**Proteins in culture medium conditioned by human iPSC-derived cerebral organoids**

Cerebral organoids are three-dimensional tissues grown from human induced pluripotent stem cells that mimic aspects of the developing cerebral cortex, including progenitor zones and migrating neurons. Here the medium bathing day-60 control organoids was collected after several days of conditioning, and its proteins were precipitated and identified by label-free mass spectrometry. This gives a view of what the organoids release into their surroundings.

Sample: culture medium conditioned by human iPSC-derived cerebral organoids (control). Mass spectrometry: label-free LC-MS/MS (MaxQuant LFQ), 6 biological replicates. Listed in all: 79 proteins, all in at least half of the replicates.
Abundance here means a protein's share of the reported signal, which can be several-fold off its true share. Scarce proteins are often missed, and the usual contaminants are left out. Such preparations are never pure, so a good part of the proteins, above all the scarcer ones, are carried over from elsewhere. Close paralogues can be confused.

- LUM Lumican — 79000 ppm, annotated in: secreted and extracellular space
- ACTG1/ACTB Actin, cytoplasmic 2 — 66000 ppm, annotated in: cytoplasm and cytoskeleton
- TUBB Tubulin beta chain — 55000 ppm, annotated in: cytoplasm and cytoskeleton
- LDHB L-lactate dehydrogenase B chain — 46000 ppm, annotated in: cytoplasm and mitochondrion
- SPARC SPARC — 41000 ppm, annotated in: secreted and extracellular space
- PLTP Phospholipid transfer protein — 33000 ppm, annotated in: secreted and nucleus
- GAPDH Glyceraldehyde-3-phosphate dehydrogenase — 33000 ppm, annotated in: cytoplasm and cytosol
- CFI Complement factor I — 32000 ppm, annotated in: secreted and extracellular space
- COL6A1 Collagen alpha-1(VI) chain — 26000 ppm, annotated in: secreted and extracellular space
- LDHA L-lactate dehydrogenase A chain — 24000 ppm, annotated in: cytoplasm
- FN1 Fibronectin — 24000 ppm, annotated in: secreted and extracellular space
- ENO1 Alpha-enolase — 22000 ppm, annotated in: cytoplasm and cell membrane
- H4C1 Histone H4 — 21000 ppm, annotated in: nucleus and chromosome
- FBLN1 Fibulin-1 — 20000 ppm, annotated in: secreted and extracellular space
- ANXA2 Annexin — 19000 ppm
- CAT Catalase — 19000 ppm, annotated in: peroxisome
- SERPINF1 Pigment epithelium-derived factor — 19000 ppm, annotated in: secreted and melanosome
- TGFBI Transforming growth factor-beta-induced protein ig-h3 — 18000 ppm, annotated in: secreted and extracellular space
- GSTP1 Glutathione S-transferase P — 18000 ppm, annotated in: cytoplasm and mitochondrion
- EEF1A1P5/EEF1A1 Putative elongation factor 1-alpha-like 3 — 18000 ppm, annotated in: cytoplasm
- COL18A1 Collagen alpha-1(XVIII) chain — 15000 ppm, annotated in: secreted and extracellular space
- POSTN Periostin — 15000 ppm, annotated in: Golgi and secreted
- PKM Pyruvate kinase PKM — 15000 ppm, annotated in: cytoplasm and nucleus
- COL1A1 Collagen alpha-1(I) chain — 13000 ppm, annotated in: secreted and extracellular space
- SERPINH1 Serpin H1 — 12000 ppm, annotated in: endoplasmic reticulum
- SET/SETSIP Protein SET — 11000 ppm, annotated in: cytoplasm and cytosol
- PPIA Peptidyl-prolyl cis-trans isomerase A — 11000 ppm, annotated in: cytoplasm and secreted
- HSPD1 60 kDa heat shock protein, mitochondrial — 10000 ppm, annotated in: mitochondrion
- CKB Creatine kinase B-type — 10000 ppm, annotated in: cytoplasm and cytosol
- COL1A2 Collagen alpha-2(I) chain — 10000 ppm, annotated in: secreted and extracellular space
- CFL1 Cofilin-1 — 9600 ppm, annotated in: nucleus and cytoplasm
- CLU Clusterin — 8800 ppm, annotated in: secreted and cytoplasm
- XRCC5 X-ray repair cross-complementing protein 5 — 8600 ppm, annotated in: nucleus and nucleolus
- LAMA1 Laminin subunit alpha-1 — 7100 ppm, annotated in: secreted and extracellular space
- GDI2/GDI1 Rab GDP dissociation inhibitor beta — 6800 ppm, annotated in: cytoplasm and membrane
- PFN1 Profilin-1 — 6800 ppm, annotated in: cytoplasm and cytoskeleton
- COL6A3 Collagen alpha-3(VI) chain — 6400 ppm, annotated in: secreted and extracellular space
- PRDX6 Peroxiredoxin-6 — 6000 ppm, annotated in: cytoplasm and lysosome
- NPM1 Nucleophosmin — 5800 ppm, annotated in: nucleus and nucleolus
- PGK1 Phosphoglycerate kinase 1 — 5600 ppm, annotated in: cytoplasm and cytosol
- ALDOA Fructose-bisphosphate aldolase A — 5100 ppm, annotated in: cytoplasm and myofibril
- TKT Transketolase — 5000 ppm
- HSP90AB1 Heat shock protein HSP 90-beta — 4900 ppm, annotated in: cytoplasm and melanosome
- EEF2 Elongation factor 2 — 4700 ppm, annotated in: cytoplasm and nucleus
- PEBP1 Phosphatidylethanolamine-binding protein 1 — 4600 ppm, annotated in: cytoplasm
- CFB Complement factor B — 4500 ppm, annotated in: secreted and cell surface
- MACROH2A1 Core histone macro-H2A.1 — 4500 ppm, annotated in: nucleus and chromosome
- HNRNPK Heterogeneous nuclear ribonucleoprotein K — 4400 ppm, annotated in: cytoplasm and nucleus
- VCP Transitional endoplasmic reticulum ATPase — 4400 ppm, annotated in: cytoplasm and cytosol
- PDIA3 Protein disulfide-isomerase A3 — 4300 ppm, annotated in: endoplasmic reticulum and melanosome
- LAMB1 Laminin subunit beta-1 — 4300 ppm, annotated in: secreted and extracellular space
- ANXA5 Annexin A5 — 4100 ppm
- LGALS3BP Galectin-3-binding protein — 3700 ppm, annotated in: secreted and extracellular space
- COL3A1 Collagen alpha-1(III) chain — 3700 ppm, annotated in: secreted and extracellular space
- FSCN1 Fascin — 3700 ppm, annotated in: cytoplasm and cytosol
- GPI Glucose-6-phosphate isomerase — 3200 ppm, annotated in: cytoplasm and secreted
- RBP1 Retinol-binding protein 1 — 3000 ppm, annotated in: cytoplasm and lipid droplet
- PRDX2 Peroxiredoxin-2 — 2800 ppm, annotated in: cytoplasm
- COL5A1 Collagen alpha-1(V) chain — 2600 ppm, annotated in: secreted and extracellular space
- PGAM1/PGAM2/PGAM4 Phosphoglycerate mutase 1 — 2400 ppm
- HSP90B1 Endoplasmin — 2400 ppm, annotated in: endoplasmic reticulum and sarcoplasmic reticulum lumen
- COL6A2 Collagen alpha-2(VI) chain — 2300 ppm, annotated in: secreted and extracellular space
- CALR Calreticulin — 2100 ppm, annotated in: endoplasmic reticulum and cytoplasm
- P4HB Protein disulfide-isomerase — 2000 ppm, annotated in: endoplasmic reticulum and melanosome
- CRABP1 Cellular retinoic acid-binding protein 1 — 2000 ppm, annotated in: cytoplasm
- MMP2 72 kDa type IV collagenase — 2000 ppm, annotated in: secreted and extracellular space
- HSPA5 Endoplasmic reticulum chaperone BiP — 1900 ppm, annotated in: endoplasmic reticulum and melanosome
- NID2 Nidogen-2 — 1800 ppm, annotated in: secreted and extracellular space
- VCAN Versican core protein — 1800 ppm, annotated in: secreted and extracellular space
- MDH2 Malate dehydrogenase, mitochondrial — 1600 ppm, annotated in: mitochondrion
- DPYSL2 Dihydropyrimidinase-related protein 2 — 1600 ppm, annotated in: cytoplasm and cytosol
- ISYNA1 Inositol-3-phosphate synthase 1 — 1300 ppm, annotated in: cytoplasm
- NCL Nucleolin — 1200 ppm, annotated in: nucleus and nucleolus
- HSPG2 Basement membrane-specific heparan sulfate proteoglycan core protein — 1200 ppm, annotated in: secreted and extracellular space
- CAND1 Cullin-associated NEDD8-dissociated protein 1 — 970 ppm, annotated in: cytoplasm and nucleus
- FMOD Fibromodulin — 770 ppm, annotated in: secreted and extracellular space
- GANAB Neutral alpha-glucosidase AB — 550 ppm, annotated in: endoplasmic reticulum and Golgi
- HSPA8 Heat shock cognate 71 kDa protein — 420 ppm, annotated in: cytoplasm and melanosome
- GFM2 Ribosome-releasing factor 2, mitochondrial — 270 ppm, annotated in: mitochondrion

Secreted extracellular matrix proteins rank high, among them lumican, SPARC, collagens I, VI and XVIII, fibronectin, fibulin-1, periostin and TGFBI, in line with organoids building an elaborate matrix. Alongside them are abundant cytoplasmic and nuclear proteins such as actin, tubulin, glycolytic enzymes and histone H4. These most likely come from dead or lysed cells rather than active secretion. The six replicates come from three organoid batches, so they are not six independent cultures.